Proteins detected in adult male zebrafish liver from a fadrozole reproduction assay [1-347 of 695]

Adult male zebrafish were kept for 21 days in clean water or water containing fadrozole, an aromatase inhibitor that blocks the conversion of androgens into estrogens, as part of a standard fish short-term reproduction assay. Livers from three males per tank were pooled, digested and labelled with isobaric tags. This list pools all exposure groups and ranks proteins by how often their peptides were identified.

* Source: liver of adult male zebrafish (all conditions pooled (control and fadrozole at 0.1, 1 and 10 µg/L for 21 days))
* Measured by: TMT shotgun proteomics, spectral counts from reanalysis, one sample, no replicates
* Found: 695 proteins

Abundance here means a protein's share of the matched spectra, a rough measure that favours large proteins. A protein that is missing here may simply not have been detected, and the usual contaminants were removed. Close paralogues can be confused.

Rank	Gene name	Protein name	Abundance (%)
1	ba1	Hemoglobin subunit beta-1	2.9
2	si:ch211-5k11.8	Hemoglobin subunit alpha	2.3
3	c3a.3	Complement C3a, tandem duplicate 3	1.4
4	actbb	Actin, cytoplasmic 2	1.4
5	pck2	phosphoenolpyruvate carboxykinase (GTP)	1
6	glud1b	glutamate dehydrogenase	0.98
7	apoa1b	Apolipoprotein A-Ib	0.92
8	myh11a	Myosin-11a isoform X1	0.85
9	gapdh	Glyceraldehyde-3-phosphate dehydrogenase	0.84
10	aldob	Fructose-bisphosphate aldolase B	0.84
11	fabp10a	Fatty acid-binding protein 10-A, liver basic	0.83
12	pcxa	Pyruvate carboxylase	0.83
13	krt8	Keratin, type II cytoskeletal 8	0.8
14	tfa	Serotransferrin	0.78
15	atp5f1b	ATP synthase subunit beta	0.71
16	pygl	Alpha-1,4 glucan phosphorylase	0.7
17	bhmt	Betaine--homocysteine S-methyltransferase 1	0.7
18	eef1a	Elongation factor 1-alpha	0.67
19	p4hb	Protein disulfide-isomerase	0.64
20	slc25a5	ADP/ATP translocase	0.64
21	adh8a	Alcohol dehydrogenase 8a	0.57
22	atp5fa1	ATP synthase subunit alpha	0.57
23	hpd	4-hydroxyphenylpyruvate dioxygenase	0.55
24	apoa2	Apolipoprotein A-II	0.53
25	aldh2.2	aldehyde dehydrogenase (NAD(+))	0.52
26	hspa5	Endoplasmic reticulum chaperone BIP	0.51
27	agxtb	Alanine--glyoxylate aminotransferase	0.51
28	gstp1.2	Glutathione S-transferase	0.49
29	gstr	Glutathione S-transferase rho	0.47
30	cat	Catalase	0.47
31	flna	Filamin-A isoform X1	0.46
32	hbba2	Hemoglobin, beta adult 2	0.46
33	fbp1b	Fructose-1,6-bisphosphatase 1	0.46
34	apobb.1	Apolipoprotein Bb, tandem duplicate 1 isoform X1	0.45
35	got2a	Aspartate aminotransferase, mitochondrial	0.45
36	si:ch211-14a17.10	Uncharacterized protein si:ch211-14a17.10 isoform X1	0.44
37	eef2b	Elongation factor 2b	0.44
38	oxct1b	Succinyl-CoA:3-ketoacid-coenzyme A transferase	0.44
39	si:ch211-114n24.6	Tubulin alpha chain	0.43
40	grhprb	Glyoxylate reductase/hydroxypyruvate reductase	0.41
41	mdh2	Malate dehydrogenase	0.41
42	mdh1aa	Malate dehydrogenase	0.41
43	myh9b	Myosin-9 isoform X1	0.41
44	ces2b	Uncharacterized protein ces2b	0.4
45	calr3b	Calreticulin	0.39
46	ldhbb	L-lactate dehydrogenase B-B chain	0.39
47	pklr	Pyruvate kinase	0.39
48	ftcd	Formimidoyltransferase-cyclodeaminase	0.38
49	hbaa2	Hemoglobin, alpha adult 2 isoform X1	0.36
50	acsf2	Medium-chain acyl-CoA ligase ACSF2, mitochondrial	0.36
51	actc1a	Actin alpha cardiac muscle 1a	0.36
52	mat1a	S-adenosylmethionine synthase	0.34
53	tpi1b	Triosephosphate isomerase B	0.34
54	gstt1a	glutathione transferase	0.33
55	acat1	Acetyl-CoA acetyltransferase, mitochondrial	0.33
56	sod1	Superoxide dismutase [Cu-Zn]	0.33
57	aldh1l1	10-formyltetrahydrofolate dehydrogenase	0.32
58	aldh6a1	Methylmalonate-semialdehyde/malonate-semialdehyde dehydrogenase [acylating], mitochondrial	0.31
59	hspd1	60 kDa heat shock protein, mitochondrial	0.31
60	hsdl2	Hydroxysteroid dehydrogenase-like protein 2	0.31
61	nme2b.2	Nucleoside diphosphate kinase	0.3
62	mb	Myoglobin	0.3
63	acaa2	3-ketoacyl-CoA thiolase, mitochondrial	0.3
64	idh2	Isocitrate dehydrogenase	0.29
65	pgm1	Phosphoglucomutase-1	0.29
66	LOC100535278	Collagen alpha-6(VI) chain isoform X1	0.29
67	myhz1.1l	Myosin heavy chain, fast skeletal muscle	0.29
68	tpm1	Tropomyosin alpha-1 chain isoform X19	0.29
69	atp1a1a.1	Sodium/potassium-transporting ATPase subunit alpha	0.29
70	fabp3	Fatty acid-binding protein 3, muscle and heart	0.29
71	mylpfa	Myosin regulatory light chain 2, skeletal muscle isoform A	0.29
72	col6a1	Collagen alpha-1(VI) chain	0.27
73	krt18	Keratin, type I cytoskeletal 18	0.26
74	hpx	Hemopexin	0.26
75	calr3a	Calreticulin	0.26
76	cela1.6	pancreatic elastase	0.26
77	decr1	2,4-dienoyl-CoA reductase [(3E)-enoyl-CoA-producing], mitochondrial	0.26
78	fabp1b.1	Fatty acid binding protein 1-B.1	0.26
79	prdx2	Peroxiredoxin-1	0.25
80	apoa1a	Apolipoprotein A-Ia	0.25
81	dmgdh	Dimethylglycine dehydrogenase, mitochondrial	0.25
82	tagln	Transgelin	0.24
83	gpx1a	Glutathione peroxidase	0.24
84	hsp90b1	Endoplasmin	0.24
85	pgd	6-phosphogluconate dehydrogenase, decarboxylating	0.24
86	myhb	Myosin heavy chain, fast skeletal muscle	0.24
87	pgk1	Phosphoglycerate kinase	0.24
88	si	Sucrase-isomaltase, intestinal	0.23
89	agla	Glycogen debranching enzyme isoform X2	0.23
90	cahz	Carbonic anhydrase	0.23
91	ckmt1	Creatine kinase U-type, mitochondrial	0.23
92	tktb	transketolase	0.23
93	anxa4	Annexin A4 isoform X1	0.23
94	scp2a	Sterol carrier protein 2	0.23
95	vil1	Villin-1	0.22
96	atp2a1l	Calcium-transporting ATPase	0.22
97	hbaa1	Hemoglobin subunit alpha	0.21
98	ugp2a	UTP--glucose-1-phosphate uridylyltransferase	0.21
99	pdia3	Protein disulfide-isomerase	0.21
100	ppib	Peptidyl-prolyl cis-trans isomerase	0.21
101	col6a3	Uncharacterized protein col6a3 isoform X1	0.21
102	pdia4	Protein disulfide-isomerase A4	0.21
103	gdi2	Rab GDP dissociation inhibitor	0.21
104	rps27a	Ubiquitin-ribosomal protein eS31 fusion protein	0.21
105	aco2	Aconitate hydratase, mitochondrial	0.21
106	ppiaa	Peptidyl-prolyl cis-trans isomerase	0.21
107	amt	Aminomethyltransferase	0.21
108	gpt2l	Alanine aminotransferase 2-like	0.21
109	agxta	Alanine--glyoxylate aminotransferase	0.21
110	fabp6	Gastrotropin	0.21
111	suclg2	Succinate--CoA ligase	0.21
112	rps3	DNA-(apurinic or apyrimidinic site) lyase	0.21
113	ywhaba	14-3-3 protein beta/alpha-A	0.2
114	slc4a1a	Anion exchange protein	0.2
115	hgd	Homogentisate 1,2-dioxygenase	0.2
116	gpd1b	Glycerol-3-phosphate dehydrogenase	0.2
117	fgb	Fibrinogen beta chain	0.19
118	serpina1	Alpha-1-antitrypsin precursor	0.19
119	vdac2	Non-selective voltage-gated ion channel VDAC2	0.19
120	ugt1ab	glucuronosyltransferase	0.19
121	idh1	Isocitrate dehydrogenase	0.19
122	gldc	Glycine dehydrogenase (Decarboxylating), mitochondrial isoform X1	0.19
123	gstm.1	glutathione transferase	0.19
124	pah	Phenylalanine-4-hydroxylase	0.19
125	gnb2l1	Small ribosomal subunit protein RACK1	0.19
126	hadhaa	Trifunctional enzyme subunit alpha, mitochondrial	0.19
127	fah	Fumarylacetoacetase isoform X1	0.19
128	acadm	Medium-chain specific acyl-CoA dehydrogenase, mitochondrial	0.19
129	mylz3	Fast skeletal muscle myosin light polypeptide 3	0.19
130	muc2.1	Mucin-5B	0.18
131	suclg1	Succinate--CoA ligase	0.18
132	echs1	Enoyl-CoA hydratase, mitochondrial	0.18
133	gnmt	Glycine N-methyltransferase	0.18
134	sardh	Sarcosine dehydrogenase, mitochondrial isoform X1	0.18
135	rbp2a	Cellular retinol-binding protein type II	0.17
136	col6a2	Collagen alpha-2(VI) chain	0.17
137	c3a.1	Complement C3a.1 precursor	0.17
138	hadhab	Trifunctional enzyme subunit alpha, mitochondrial	0.17
139	amy2a	Alpha-amylase	0.17
140	rps19	Small ribosomal subunit protein eS19	0.16
141	pmt	phosphoethanolamine N-methyltransferase	0.16
142	rps2	Small ribosomal subunit protein uS5	0.16
143	atp5po	ATP synthase peripheral stalk subunit OSCP, mitochondrial	0.16
144	hspe1	10 kDa heat shock protein, mitochondrial	0.16
145	rps4x	Small ribosomal subunit protein eS4	0.16
146	etfa	Electron transfer flavoprotein subunit alpha	0.16
147	rpsa	Small ribosomal subunit protein uS2	0.16
148	rbp2b	Cellular retinol-binding protein type II	0.16
149	ela3l	Elastase 3 like isoform X1	0.16
150	aldh9a1a	4-trimethylaminobutyraldehyde dehydrogenase A	0.16
151	got1	Aspartate aminotransferase	0.16
152	cpa5	Carboxypeptidase A1	0.16
153	si:ch211-240l19.8	Novel protein	0.16
154	ppiab	Peptidyl-prolyl cis-trans isomerase	0.16
155	etfb	Electron transfer flavoprotein subunit beta	0.16
156	adh8b	Alcohol dehydrogenase 8b isoform X1	0.16
157	cyp46a1.1	Cholesterol 24-hydroxylase	0.16
158	sdr16c5b	Epidermal retinol dehydrogenase 2	0.16
159	ckma	creatine kinase	0.16
160	col1a2	Collagen alpha-2(I) chain isoform X1	0.16
161	cfh	Complement factor H	0.15
162	si:dkey-239i20.2	Flavin-containing monooxygenase	0.15
163	tuba8l2	Tubulin alpha chain	0.15
164	cs	Citrate synthase, mitochondrial	0.15
165	actn1	Alpha-actinin-1 isoform X6	0.15
166	aldh4a1	Delta-1-pyrroline-5-carboxylate dehydrogenase, mitochondrial	0.15
167	cox4i1	Cytochrome c oxidase subunit 4	0.14
168	abat	4-aminobutyrate aminotransferase, mitochondrial isoform X1	0.14
169	hsd17b4	Peroxisomal multifunctional enzyme type 2	0.14
170	uox	Uricase	0.14
171	ugdh	UDP-glucose 6-dehydrogenase	0.14
172	acaa1	3-ketoacyl-CoA thiolase, peroxisomal	0.14
173	sord	Sorbitol dehydrogenase	0.14
174	sptan1	Spectrin alpha chain, non-erythrocytic 1	0.14
175	rpl10a	Large ribosomal subunit protein uL1	0.14
176	lgals2b	Galectin	0.14
177	agmat	Agmatinase, mitochondrial	0.14
178	fabp2	Fatty acid-binding protein, intestinal	0.14
179	uqcrc2b	Cytochrome b-c1 complex subunit 2, mitochondrial	0.14
180	shmt2	glycine hydroxymethyltransferase	0.14
181	dpyd	Dihydropyrimidine dehydrogenase [NADP(+)]	0.14
182	atp1b1a	Sodium/potassium-transporting ATPase subunit beta	0.14
183	acadvl	Very long-chain specific acyl-CoA dehydrogenase, mitochondrial	0.14
184	mthfd1b	C-1-tetrahydrofolate synthase, cytoplasmic	0.14
185	cpb1	Carboxypeptidase B	0.14
186	rps11	Small ribosomal subunit protein uS17	0.14
187	hadhb	Trifunctional enzyme subunit beta, mitochondrial	0.14
188	cfl1	Cofilin-1	0.13
189	ctrb.1	chymotrypsin	0.13
190	cyp2k22	Cytochrome P450 2K22	0.13
191	myl7	Myosin light chain 2 Mlc2a	0.13
192	rpl13a	Large ribosomal subunit protein uL13	0.13
193	rpl9	Large ribosomal subunit protein uL6	0.13
194	dhrs9	Dehydrogenase/reductase SDR family member 9	0.13
195	mao	Amine oxidase [flavin-containing]	0.13
196	rpl12	Large ribosomal subunit protein uL11	0.12
197	cdh17	Cadherin-17 precursor	0.12
198	rpl4	Ribosomal protein L4	0.12
199	hadh	Hydroxyacyl-coenzyme A dehydrogenase, mitochondrial	0.12
200	rgn	Regucalcin	0.12
201	prss1	trypsin	0.12
202	hmgb2a	High mobility group protein B2	0.12
203	rpl6	Large ribosomal subunit protein eL6	0.12
204	cp	ferroxidase	0.12
205	ogdha	2-oxoglutarate dehydrogenase complex component E1	0.12
206	rps13	Small ribosomal subunit protein uS15	0.12
207	gpd1c	Glycerol-3-phosphate dehydrogenase	0.12
208	rps12	40S ribosomal protein S12	0.11
209	dhrs11b.2	Dehydrogenase/reductase SDR family member 11	0.11
210	eci1	Enoyl-CoA delta isomerase 1, mitochondrial	0.11
211	cyc	Cytochrome c	0.11
212	rps8	Small ribosomal subunit protein eS8	0.11
213	mttp	Microsomal triglyceride transfer protein large subunit	0.11
214	rpl7	Large ribosomal subunit protein uL30	0.11
215	dbi	Acyl-CoA-binding protein	0.11
216	adka	Adenosine kinase	0.11
217	aco1	Cytoplasmic aconitate hydratase	0.11
218	aoc2	Amine oxidase	0.11
219	me1	Malic enzyme	0.11
220	hdlbpa	Vigilin	0.11
221	pdhb	Pyruvate dehydrogenase E1 component subunit beta	0.11
222	fgg	Fgg protein	0.11
223	si:ch211-103n10.5	Histone H1/H5 family protein	0.11
224	nme4	Nucleoside diphosphate kinase	0.11
225	cap1	Adenylyl cyclase-associated protein	0.11
226	aldh7a1	Alpha-aminoadipic semialdehyde dehydrogenase isoform X1	0.11
227	tpm4a	Tropomyosin 4a	0.11
228	selenbp1	Methanethiol oxidase	0.11
229	rpl23	Large ribosomal subunit protein uL14	0.11
230	ppa1b	inorganic diphosphatase	0.11
231	fh	Fumarate hydratase, mitochondrial	0.11
232	cltca	Clathrin heavy chain	0.11
233	rpl13	Large ribosomal subunit protein eL13	0.11
234	fga	Fibrinogen alpha chain	0.11
235	a2m2h	Alpha-2-macroglobulin	0.1
236	dhrs1	Dehydrogenase/reductase (SDR family) member 1	0.1
237	eef1g	Elongation factor 1-gamma	0.1
238	cmlc1	Cardiac myosin light chain-1	0.1
239	rplp0	Large ribosomal subunit protein uL10	0.1
240	nme2b.1	Nucleoside diphosphate kinase	0.1
241	desma	Desmin	0.1
242	rpn1	Dolichyl-diphosphooligosaccharide--protein glycosyltransferase subunit 1	0.1
243	atp5pb	ATP synthase subunit b	0.1
244	rpn2	Dolichyl-diphosphooligosaccharide--protein glycosyltransferase subunit 2 isoform X1	0.1
245	tpm2	Tropomyosin 2 (beta)	0.1
246	ctrb.3	chymotrypsin	0.1
247	atp5l	ATP synthase subunit g	0.1
248	actn4	Actinin, alpha 4	0.1
249	pgam2	Phosphoglycerate mutase	0.1
250	cyp2ad2	Cytochrome P450	0.093
251	pls3	Plastin-3	0.093
252	eppk1	Epiplakin isoform X1	0.093
253	pcxb	Pyruvate carboxylase	0.093
254	rps6	40S ribosomal protein S6	0.093
255	rps25	Small ribosomal subunit protein eS25	0.093
256	fdx1	Adrenodoxin, mitochondrial	0.093
257	blvrb	Flavin reductase (NADPH)	0.093
258	atp5f1c	ATP synthase subunit gamma	0.093
259	gstt1b	glutathione transferase	0.093
260	zgc:114188	Small ribosomal subunit protein eS17	0.093
261	faub	FAU ubiquitin-like and ribosomal protein S30 fusion b	0.093
262	rps3a	Small ribosomal subunit protein eS1	0.093
263	hspa9	Stress-70 protein, mitochondrial	0.093
264	rida	2-iminobutanoate/2-iminopropanoate deaminase	0.093
265	pvalb4	Parvalbumin	0.093
266	cox6b1	Cytochrome c oxidase subunit	0.093
267	zgc:153867	Zgc:153867	0.093
268	g6pd	Glucose-6-phosphate 1-dehydrogenase	0.086
269	gcat	2-amino-3-ketobutyrate coenzyme A ligase, mitochondrial	0.086
270	txnb	Thioredoxin	0.086
271	rpl14	Large ribosomal subunit protein eL14	0.086
272	pvalb2	Parvalbumin-2	0.086
273	rplp2b	Large ribosomal subunit protein P2	0.086
274	rdh1	Retinol dehydrogenase 1	0.086
275	prdx6	Peroxiredoxin-6	0.086
276	dldh	Dihydrolipoyl dehydrogenase	0.086
277	apcs	Pentraxin family member	0.086
278	c3a.2	Complement C3	0.086
279	ldha	L-lactate dehydrogenase A chain	0.086
280	cth	Cystathionine gamma-lyase	0.086
281	akr1a1a	Aldo-keto reductase family 1 member A1-A	0.086
282	fkbp1aa	peptidylprolyl isomerase	0.086
283	rab1ab	RAB1A, member RAS oncogene family	0.086
284	aifm1	Apoptosis-inducing factor 1, mitochondrial	0.086
285	upp1	Uridine phosphorylase	0.086
286	ehhadh	Peroxisomal bifunctional enzyme	0.086
287	gbe1b	1,4-alpha-glucan branching enzyme	0.086
288	fasn	Fatty acid synthase	0.086
289	sccpdha.1	Saccharopine dehydrogenase-like oxidoreductase	0.078
290	mt-atp8	ATP synthase F(0) complex subunit 8	0.078
291	h2az2a	Histone H2A.V	0.078
292	rpl11	Large ribosomal subunit protein uL5	0.078
293	rps7	Small ribosomal subunit protein eS7	0.078
294	hsd17b12b	Very-long-chain 3-oxoacyl-CoA reductase-B	0.078
295	pgam1a	Phosphoglycerate mutase	0.078
296	acox1	Peroxisomal acyl-coenzyme A oxidase 1 isoform X1	0.078
297	actn3b	Actinin alpha 3b	0.078
298	ncl	Nucleolin	0.078
299	pcca	Propionyl-CoA carboxylase alpha chain, mitochondrial	0.078
300	ckmb	creatine kinase	0.078
301	etfdh	Electron transfer flavoprotein-ubiquinone oxidoreductase	0.078
302	vclb	Vinculin	0.078
303	pdia2	Protein disulfide-isomerase A2 isoform X1	0.078
304	snd1	Staphylococcal nuclease domain-containing protein 1	0.078
305	atp5pd	ATP synthase subunit d, mitochondrial	0.078
306	slc25a3b	Solute carrier family 25 member 3	0.078
307	retsat	All-trans-retinol 13,14-reductase	0.071
308	porb	P450 (Cytochrome) oxidoreductase b isoform X1	0.071
309	pnp4b	Purine nucleoside phosphorylase	0.071
310	taldo1	Transaldolase	0.071
311	ephx5	Epoxide hydrolase	0.071
312	aldoaa	Fructose-bisphosphate aldolase	0.071
313	zgc:85789	Ester hydrolase C11orf54 homolog	0.071
314	tmsb4x	Thymosin beta	0.071
315	tagln2	Transgelin	0.071
316	dpys	Dihydropyrimidinase	0.071
317	rpl7a	60S ribosomal protein L7a	0.071
318	LOC100000275	1-phosphatidylinositol phosphodiesterase	0.071
319	shmt1	Serine hydroxymethyltransferase	0.071
320	LOC103909924	NAD(P)(+)--arginine ADP-ribosyltransferase 2-like	0.071
321	gamt	Guanidinoacetate N-methyltransferase	0.071
322	rps9	Small ribosomal subunit protein uS4	0.071
323	park7	Parkinson disease protein 7 homolog	0.071
324	rpl21	Large ribosomal subunit protein eL21	0.071
325	rps24	40S ribosomal protein S24	0.071
326	dhrs4	Dehydrogenase/reductase (SDR family) member 4	0.071
327	zgc:162944	Uncharacterized protein LOC569993	0.071
328	c6ast3	Metalloendopeptidase	0.071
329	anxa2b	Annexin	0.071
330	ctrl	chymotrypsin	0.071
331	si:dkey-4e7.3	Uncharacterized protein isoform X1	0.071
332	tpt1	Translationally-controlled tumor protein homolog	0.071
333	cpt2	Carnitine O-palmitoyltransferase 2, mitochondrial	0.071
334	adh5	S-(hydroxymethyl)glutathione dehydrogenase	0.071
335	gstz1	Maleylacetoacetate isomerase	0.071
336	tnnt3b	Troponin T type 3b (Skeletal, fast) isoform X1	0.071
337	histh1l1	Histone H1	0.071
338	rpl23a	Large ribosomal subunit protein uL23	0.064
339	ptgr1.1	Prostaglandin reductase 1	0.064
340	uqcrc1	Mitochondrial-processing peptidase subunit beta	0.064
341	scarb2b	Lysosome membrane protein 2 isoform X1	0.064
342	prdx3	Thioredoxin-dependent peroxide reductase, mitochondrial	0.064
343	anxa2a	Annexin	0.064
344	myl1	Myosin, light chain 1, alkali; skeletal, fast	0.064
345	ldhba	L-lactate dehydrogenase B-A chain	0.064
346	ywhabb	14-3-3 protein beta/alpha-B	0.064
347	ahcyl2b	Adenosylhomocysteinase-like 2b	0.064

Hepatocyte metabolism is prominent: gluconeogenic enzymes (phosphoenolpyruvate carboxykinase, pyruvate carboxylase, fructose-1,6-bisphosphatase), aldolase B, betaine–homocysteine methyltransferase and the liver fatty acid-binding protein Fabp10a rank high. Secreted plasma proteins made by the liver, such as apolipoproteins A-I and A-II, transferrin and complement C3, are also abundant. Hemoglobin chains lead the list because the liver holds a lot of blood.